== DNA excision repair protein ERCC-1 (ERCC1), Arabidopsis thaliana ==

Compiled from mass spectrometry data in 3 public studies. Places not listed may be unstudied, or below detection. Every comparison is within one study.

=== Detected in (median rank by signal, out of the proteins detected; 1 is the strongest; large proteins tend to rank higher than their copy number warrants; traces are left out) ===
  whole plant	rank 7200 of 10000 (1 study)

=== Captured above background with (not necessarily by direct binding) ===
  streptavidin pull-downs from biotin-treated 7-day-old Arabidopsis thaliana seedlings | GBPL3-TurboID-3HA pull-down vs wild-type control pull-down | quantified only in GBPL3 bait (n=2)
  biotin-labelled streptavidin pull-downs from transgenic Arabidopsis thaliana seedlings expressing nuclear TurboID-YFP | histone H2B-TurboID pull-down vs nuclear TurboID-YFP control | 4.9-fold (n=3)